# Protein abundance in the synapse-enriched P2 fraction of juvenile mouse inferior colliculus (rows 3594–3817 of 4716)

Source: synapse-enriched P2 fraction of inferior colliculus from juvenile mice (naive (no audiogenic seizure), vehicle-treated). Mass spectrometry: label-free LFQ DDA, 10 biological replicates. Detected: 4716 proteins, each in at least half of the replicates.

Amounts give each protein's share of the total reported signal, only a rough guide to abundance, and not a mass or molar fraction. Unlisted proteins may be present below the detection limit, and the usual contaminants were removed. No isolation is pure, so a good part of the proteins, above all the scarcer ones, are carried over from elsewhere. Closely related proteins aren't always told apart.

| Gene name | Accession | Protein | Amount (ppm) |
| --- | --- | --- | --- |
| Amigo1 | Q80ZD8 | Amphoterin-induced protein 1 | 20 |
| Begain | Q68EF6 | Brain-enriched guanylate kinase-associated protein | 20 |
| Gcc2 | Q8CHG3 | GRIP and coiled-coil domain-containing protein 2 | 20 |
| Fbxl20 | Q9CZV8 | F-box/LRR-repeat protein 20 | 20 |
| Cryzl2 | Q3UNZ8 | Quinone oxidoreductase-like protein 2 | 20 |
| Fdx2 | Q9CPW2 | Ferredoxin-2, mitochondrial | 20 |
| Plekha6 | Q7TQG1 | Pleckstrin homology domain-containing family A member 6 | 20 |
| Adcy5 | P84309 | Adenylate cyclase type 5 | 20 |
| Abracl | Q4KML4 | Costars family protein ABRACL | 20 |
| Txndc9 | Q9CQ79 | Thioredoxin domain-containing protein 9 | 20 |
| Ccdc25 | Q78PG9 | Coiled-coil domain-containing protein 25 | 20 |
| Adhfe1 | Q8R0N6 | Hydroxyacid-oxoacid transhydrogenase, mitochondrial | 20 |
| Pdlim5 | Q8CI51 | PDZ and LIM domain protein 5 | 20 |
| Cacnb3 | P54285 | Voltage-dependent L-type calcium channel subunit beta-3 | 20 |
| Ccnyl1 | D3YUJ3 | Cyclin-Y-like protein 1 | 20 |
| Gpld1 | O70362 | Phosphatidylinositol-glycan-specific phospholipase D | 20 |
| Snap23 | O09044 | Synaptosomal-associated protein 23 | 20 |
| Tnfaip8 | Q921Z5 | Tumor necrosis factor alpha-induced protein 8 | 20 |
| Wdr26 | Q8C6G8 | WD repeat-containing protein 26 | 20 |
| Ubp1 | Q811S7 | Upstream-binding protein 1 | 20 |
| Armc8 | Q9DBR3 | Armadillo repeat-containing protein 8 | 20 |
| Eftud2 | O08810 | 116 kDa U5 small nuclear ribonucleoprotein component | 20 |
| L2hgdh | Q91YP0 | L-2-hydroxyglutarate dehydrogenase, mitochondrial | 20 |
| Tbcd | Q8BYA0 | Tubulin-specific chaperone D | 20 |
| Naa10 | Q9QY36 | N-alpha-acetyltransferase 10 | 20 |
| Acad11 | Q80XL6 | Acyl-CoA dehydrogenase family member 11 | 20 |
| Myg1 | Q9JK81 | MYG1 exonuclease | 20 |
| Glrx2 | Q923X4 | Glutaredoxin-2, mitochondrial | 20 |
| Cplx3 | Q8R1B5 | Complexin-3 | 20 |
| Hdac2 | P70288 | Histone deacetylase 2 | 19 |
| Arl2 | Q9D0J4 | ADP-ribosylation factor-like protein 2 | 19 |
| Ppp2r5a | Q6PD03 | Serine/threonine-protein phosphatase 2A 56 kDa regulatory subunit alpha isoform | 19 |
| Miga1 | Q4QQM5 | Mitoguardin 1 | 19 |
| Ptgfrn | Q9WV91 | Prostaglandin F2 receptor negative regulator | 19 |
| Pcdh10 | Q925I8 | OL-protocadherin isoform | 19 |
| Nek7 | Q9ES74 | Serine/threonine-protein kinase Nek7 | 19 |
| Ppp2r5b | Q6PD28 | Serine/threonine-protein phosphatase 2A 56 kDa regulatory subunit beta isoform | 19 |
| Chmp3 | Q9CQ10 | Charged multivesicular body protein 3 | 19 |
| Rims3 | Q80U57 | Regulating synaptic membrane exocytosis protein 3 | 19 |
| Cfdp1 | O88271 | Craniofacial development protein 1 | 19 |
| Ptgs1 | P22437 | Prostaglandin G/H synthase 1 | 19 |
| Ttc19 | Q8CC21 | Tetratricopeptide repeat protein 19, mitochondrial | 19 |
| Itch | Q8C863 | E3 ubiquitin-protein ligase Itchy | 19 |
| Scn4b | Q7M729 | Sodium channel regulatory subunit beta-4 | 19 |
| Cmbl | Q8R1G2 | Carboxymethylenebutenolidase homolog | 19 |
| Cmtr1 | Q9DBC3 | Cap-specific mRNA (nucleoside-2'-O-)-methyltransferase 1 | 19 |
| Dock3 | Q8CIQ7 | Dedicator of cytokinesis protein 3 | 19 |
| Plekhd1 | B2RPU2 | Pleckstrin homology domain-containing family D member 1 | 19 |
| Haghl | Q9DB32 | Hydroxyacylglutathione hydrolase-like protein | 19 |
| Nudt5 | Q9JKX6 | ADP-sugar pyrophosphatase | 19 |
| Ddc | O88533 | Aromatic-L-amino-acid decarboxylase | 19 |
| Ppp2r5c | Q60996 | Serine/threonine-protein phosphatase 2A 56 kDa regulatory subunit gamma isoform | 19 |
| Rfk | Q8CFV9 | Riboflavin kinase | 19 |
| Fa2h | Q5MPP0 | Fatty acid 2-hydroxylase | 19 |
| Poldip2 | Q91VA6 | Polymerase delta-interacting protein 2 | 19 |
| Ecsit | Q9QZH6 | Evolutionarily conserved signaling intermediate in Toll pathway, mitochondrial | 19 |
| Hdhd5 | Q91WM2 | Haloacid dehalogenase-like hydrolase domain-containing 5 | 19 |
| Nck1 | Q99M51 | SH2/SH3 adapter protein Nck1 | 19 |
| Clip3 | B9EHT4 | CAP-Gly domain-containing linker protein 3 | 19 |
| Katnal1 | Q8K0T4 | Katanin p60 ATPase-containing subunit A-like 1 | 19 |
| Bbs1 | Q3V3N7 | BBSome complex member BBS1 | 19 |
| Sqor | Q9R112 | Sulfide:quinone oxidoreductase, mitochondrial | 19 |
| Amacr | O09174 | Alpha-methylacyl-CoA racemase | 19 |
| Pank4 | Q80YV4 | 4'-phosphopantetheine phosphatase | 19 |
| Mindy1 | Q76LS9 | Ubiquitin carboxyl-terminal hydrolase MINDY-1 | 19 |
| Htra2 | Q9JIY5 | Serine protease HTRA2, mitochondrial | 19 |
| Magohb/Magoh | Q9CQL1 | Protein mago nashi homolog 2 | 19 |
| Lsm4 | Q9QXA5 | U6 snRNA-associated Sm-like protein LSm4 | 19 |
| Itgam | P05555 | Integrin alpha-M | 19 |
| Jph3 | Q9ET77 | Junctophilin-3 | 19 |
| Akap10 | O88845 | A-kinase anchor protein 10, mitochondrial | 19 |
| Tnks1bp1 | P58871 | 182 kDa tankyrase-1-binding protein | 19 |
| Pin4 | Q9CWW6 | Peptidyl-prolyl cis-trans isomerase NIMA-interacting 4 | 19 |
| Mios | Q8VE19 | GATOR2 complex protein MIOS | 19 |
| Cnksr2 | Q80YA9 | Connector enhancer of kinase suppressor of ras 2 | 19 |
| Tnpo1 | Q8BFY9 | Transportin-1 | 19 |
| Asph | Q8BSY0 | Aspartyl/asparaginyl beta-hydroxylase | 19 |
| Alg11 | Q3TZM9 | GDP-Man:Man(3)GlcNAc(2)-PP-Dol alpha-1,2-mannosyltransferase | 19 |
| Coq8b | Q566J8 | Atypical kinase COQ8B, mitochondrial | 19 |
| Bmerb1 | Q8R1Y2 | bMERB domain-containing protein 1 | 19 |
| Trh | Q62361 | Pro-thyrotropin-releasing hormone | 19 |
| Slc23a2 | Q9EPR4 | Solute carrier family 23 member 2 | 19 |
| Strip1 | Q8C079 | Striatin-interacting protein 1 | 19 |
| Ptk2 | P34152 | Focal adhesion kinase 1 | 19 |
| Ranbp9 | P69566 | Ran-binding protein 9 | 19 |
| Myzap | Q3UIJ9 | Myocardial zonula adherens protein | 19 |
| Arglu1 | Q3UL36 | Arginine and glutamate-rich protein 1 | 19 |
| Arf2 | Q8BSL7 | ADP-ribosylation factor 2 | 19 |
| Dcaf8 | Q8N7N5 | DDB1- and CUL4-associated factor 8 | 19 |
| Srsf2 | Q62093 | Serine/arginine-rich splicing factor 2 | 19 |
| Ca14 | Q9WVT6 | Carbonic anhydrase 14 | 19 |
| Zranb2 | Q9R020 | Zinc finger Ran-binding domain-containing protein 2 | 19 |
| Wdr45 | Q91VM3 | WD repeat domain phosphoinositide-interacting protein 4 | 19 |
| Mrpl19 | Q9D338 | Large ribosomal subunit protein bL19m | 19 |
| Magi3 | Q9EQJ9 | Membrane-associated guanylate kinase, WW and PDZ domain-containing protein 3 | 19 |
| Bltp3b | A2RSJ4 | Bridge-like lipid transfer protein family member 3B | 19 |
| Erlin1 | Q91X78 | Erlin-1 | 19 |
| Get4 | Q9D1H7 | Golgi to ER traffic protein 4 homolog | 19 |
| Gss | P51855 | Glutathione synthetase | 19 |
| Magee1 | Q6PCZ4 | Melanoma-associated antigen E1 | 19 |
| Dab2ip | Q3UHC7 | Disabled homolog 2-interacting protein | 19 |
| Stard10 | Q9JMD3 | START domain-containing protein 10 | 19 |
| Prkab2 | Q6PAM0 | 5'-AMP-activated protein kinase subunit beta-2 | 19 |
| Ube2h | P62257 | Ubiquitin-conjugating enzyme E2 H | 19 |
| Mrpl33 | Q9CQP0 | Large ribosomal subunit protein bL33m | 19 |
| Slc6a4 | Q60857 | Sodium-dependent serotonin transporter | 19 |
| Gpr37l1 | Q99JG2 | G-protein coupled receptor 37-like 1 | 18 |
| Ccs | Q9WU84 | Copper chaperone for superoxide dismutase | 18 |
| Abcb8 | Q9CXJ4 | Mitochondrial potassium channel ATP-binding subunit | 18 |
| Pla2g7 | Q60963 | Platelet-activating factor acetylhydrolase | 18 |
| Disp2 | Q8CIP5 | Protein dispatched homolog 2 | 18 |
| Celsr2 | Q9R0M0 | Cadherin EGF LAG seven-pass G-type receptor 2 | 18 |
| Plekha5 | E9Q6H8 | Pleckstrin homology domain containing, family A member 5 | 18 |
| Prom1 | O54990 | Prominin-1 | 18 |
| Rbsn | Q80Y56 | Rabenosyn-5 | 18 |
| Gpx3/Gpx5 | P46412 | Glutathione peroxidase 3 | 18 |
| Ntpcr | Q9CQA9 | Cancer-related nucleoside-triphosphatase homolog | 18 |
| Atpaf1 | Q811I0 | ATP synthase mitochondrial F1 complex assembly factor 1 | 18 |
| Tnfrsf21 | Q9EPU5 | Tumor necrosis factor receptor superfamily member 21 | 18 |
| P4htm | Q8BG58 | Transmembrane prolyl 4-hydroxylase | 18 |
| Igbp1 | Q61249 | Immunoglobulin-binding protein 1 | 18 |
| Iqcb1 | Q8BP00 | IQ calmodulin-binding motif-containing protein 1 | 18 |
| Gatm | Q9D964 | Glycine amidinotransferase, mitochondrial | 18 |
| Scpep1 | Q920A5 | Retinoid-inducible serine carboxypeptidase | 18 |
| Gfpt1 | P47856 | Glutamine--fructose-6-phosphate aminotransferase [isomerizing] 1 | 18 |
| Myl6b | Q8CI43 | Myosin light chain 6B | 18 |
| Maco1 | Q7TQE6 | Macoilin | 18 |
| Snx25 | Q3ZT31 | Sorting nexin-25 | 18 |
| H2-D1 | P01899 | H-2 class I histocompatibility antigen, D-B alpha chain | 18 |
| Snx18 | Q91ZR2 | Sorting nexin-18 | 18 |
| Glra1 | Q64018 | Glycine receptor subunit alpha-1 | 18 |
| Vmp1 | Q99KU0 | Vacuole membrane protein 1 | 18 |
| Rnf25 | Q9QZR0 | E3 ubiquitin-protein ligase RNF25 | 18 |
| Bcar1 | Q61140 | Breast cancer anti-estrogen resistance protein 1 | 18 |
| Mrpl38 | Q8K2M0 | Large ribosomal subunit protein mL38 | 18 |
| Cdk14 | O35495 | Cyclin-dependent kinase 14 | 18 |
| Sdf4 | Q61112 | 45 kDa calcium-binding protein | 18 |
| Ca11 | O70354 | Carbonic anhydrase-related protein 11 | 18 |
| Rpa1 | Q8VEE4 | Replication protein A 70 kDa DNA-binding subunit | 18 |
| Eif2b2 | Q99LD9 | Translation initiation factor eIF2B subunit beta | 18 |
| Rasa1 | E9PYG6 | Ras GTPase-activating protein 1 | 18 |
| Mrps34 | Q9JIK9 | Small ribosomal subunit protein mS34 | 18 |
| Zzef1 | Q5SSH7 | Zinc finger ZZ-type and EF-hand domain-containing protein 1 | 18 |
| Bles03 | Q8VD62 | UPF0696 protein C11orf68 homolog | 18 |
| Cpq | Q9WVJ3 | Carboxypeptidase Q | 18 |
| Lss | Q8BLN5 | Lanosterol synthase | 18 |
| Smim8 | Q9CQQ0 | Small integral membrane protein 8 | 18 |
| Tial1 | P70318 | Nucleolysin TIAR | 18 |
| Gtpbp1 | O08582 | GTP-binding protein 1 | 18 |
| Arsa | P50428 | Arylsulfatase A | 18 |
| Acsl5 | Q8JZR0 | Long-chain-fatty-acid--CoA ligase 5 | 18 |
| Abi3 | Q8BYZ1 | ABI gene family member 3 | 18 |
| Os9 | Q8K2C7 | Protein OS-9 | 18 |
| Grb10 | Q60760 | Growth factor receptor-bound protein 10 | 18 |
| Ube4a | E9Q735 | Ubiquitin conjugation factor E4 A | 18 |
| Rdh13 | Q8CEE7 | Retinol dehydrogenase 13 | 18 |
| Acbd6 | Q9D061 | Acyl-CoA-binding domain-containing protein 6 | 18 |
| Kiaa0319l | Q8K135 | Dyslexia-associated protein KIAA0319-like protein | 18 |
| Atg16l1 | Q8C0J2 | Autophagy-related protein 16-1 | 18 |
| Inf2 | Q0GNC1 | Inverted formin-2 | 18 |
| Fgb | Q8K0E8 | Fibrinogen beta chain | 18 |
| Tex2 | Q6ZPJ0 | Testis-expressed protein 2 | 18 |
| Ppih | Q9D868 | Peptidyl-prolyl cis-trans isomerase H | 18 |
| Mrpl14 | Q9D1I6 | Large ribosomal subunit protein uL14m | 18 |
| Gpt2 | Q8BGT5 | Alanine aminotransferase 2 | 18 |
| Mrpl4 | Q9DCU6 | Large ribosomal subunit protein uL4m | 18 |
| Mapk8 | Q91Y86 | Mitogen-activated protein kinase 8 | 18 |
| Ndufaf6 | A2AIL4 | NADH dehydrogenase (ubiquinone) complex I, assembly factor 6 | 18 |
| Ccdc90b | Q8C3X2 | Coiled-coil domain-containing protein 90B, mitochondrial | 18 |
| Adam9 | Q61072 | Disintegrin and metalloproteinase domain-containing protein 9 | 18 |
| Gfus | P23591 | GDP-L-fucose synthase | 18 |
| Sptlc2 | P97363 | Serine palmitoyltransferase 2 | 18 |
| Dgki | D3YWQ0 | Diacylglycerol kinase iota | 18 |
| Rtkn | Q8C6B2 | Rhotekin | 18 |
| Tcf25 | Q8R3L2 | Ribosome quality control complex subunit TCF25 | 18 |
| Aktip | Q64362 | AKT-interacting protein | 18 |
| Etnppl | Q8BWU8 | Ethanolamine-phosphate phospho-lyase | 18 |
| Asphd2 | Q80VP9 | Aspartate beta-hydroxylase domain-containing protein 2 | 18 |
| Irgm1 | Q60766 | Immunity-related GTPase family M protein 1 | 18 |
| Oscp1 | Q8BHW2 | Protein OSCP1 | 18 |
| Abcg2 | Q7TMS5 | Broad substrate specificity ATP-binding cassette transporter ABCG2 | 18 |
| Igsf3 | Q6ZQA6 | Immunoglobulin superfamily member 3 | 18 |
| Odr4 | Q4PJX1 | Protein odr-4 homolog | 18 |
| Insr | P15208 | Insulin receptor | 18 |
| Sorbs2 | Q3UTJ2 | Sorbin and SH3 domain-containing protein 2 | 18 |
| Hspbp1 | Q99P31 | Hsp70-binding protein 1 | 18 |
| Epb42 | P49222 | Protein 4.2 | 18 |
| Naa35 | Q6PHQ8 | N-alpha-acetyltransferase 35, NatC auxiliary subunit | 17 |
| Fmnl1 | Q9JL26 | Formin-like protein 1 | 17 |
| Sfr1 | Q8BP27 | Swi5-dependent recombination DNA repair protein 1 homolog | 17 |
| Dhcr24 | Q8VCH6 | Delta(24)-sterol reductase | 17 |
| Ppp6r3 | Q922D4 | Serine/threonine-protein phosphatase 6 regulatory subunit 3 | 17 |
| Snrnp70 | Q62376 | U1 small nuclear ribonucleoprotein 70 kDa | 17 |
| Mvd | Q99JF5 | Diphosphomevalonate decarboxylase | 17 |
| Esyt2 | Q3TZZ7 | Extended synaptotagmin-2 | 17 |
| Lhpp | Q9D7I5 | Phospholysine phosphohistidine inorganic pyrophosphate phosphatase | 17 |
| Strip2 | Q8C9H6 | Striatin-interacting proteins 2 | 17 |
| Xpr1 | Q9Z0U0 | Solute carrier family 53 member 1 | 17 |
| Dynlt1 | P51807 | Dynein light chain Tctex-type 1 | 17 |
| Selenbp2/Selenbp1 | Q63836 | Selenium-binding protein 2 | 17 |
| Gabra3 | P26049 | Gamma-aminobutyric acid receptor subunit alpha-3 | 17 |
| Npc1 | O35604 | NPC intracellular cholesterol transporter 1 | 17 |
| Arhgap39 | P59281 | Rho GTPase-activating protein 39 | 17 |
| Lrif1 | Q8CDD9 | Ligand-dependent nuclear receptor-interacting factor 1 | 17 |
| Tab1 | Q8CF89 | TGF-beta-activated kinase 1 and MAP3K7-binding protein 1 | 17 |
| Aspscr1 | Q8VBT9 | Tether containing UBX domain for GLUT4 | 17 |
| Grsf1 | Q8C5Q4 | G-rich sequence factor 1 | 17 |
| Gid8 | Q9D7M1 | Glucose-induced degradation protein 8 homolog | 17 |
| Wipf3 | P0C7L0 | WAS/WASL-interacting protein family member 3 | 17 |
| Ppp2r2d | Q925E7 | Serine/threonine-protein phosphatase 2A 55 kDa regulatory subunit B delta isoform | 17 |
| Csnk1g2 | Q8BVP5 | Casein kinase I isoform gamma-2 | 17 |
| Jakmip2 | D3YXK0 | Janus kinase and microtubule interacting protein 2 | 17 |
| Matk | P41242 | Megakaryocyte-associated tyrosine-protein kinase | 17 |
| Rpap3 | Q9D706 | RNA polymerase II-associated protein 3 | 17 |
| Glra3 | Q91XP5 | Glycine receptor subunit alpha-3 | 17 |
| Ccdc50 | Q810U5 | Coiled-coil domain-containing protein 50 | 17 |
| Ppm1g | Q61074 | Protein phosphatase 1G | 17 |
| Clcn7 | O70496 | H(+)/Cl(-) exchange transporter 7 | 17 |
| Cdkl5 | Q3UTQ8 | Cyclin-dependent kinase-like 5 | 17 |
| Sf3b3 | Q921M3 | Splicing factor 3B subunit 3 | 17 |
| Lipa | Q9Z0M5 | Lysosomal acid lipase/cholesteryl ester hydrolase | 17 |
| Dapk3 | O54784 | Death-associated protein kinase 3 | 17 |
| Diaph1 | O08808 | Protein diaphanous homolog 1 | 17 |
| Gstm7/Gstm4 | Q80W21 | Glutathione S-transferase Mu 7 | 17 |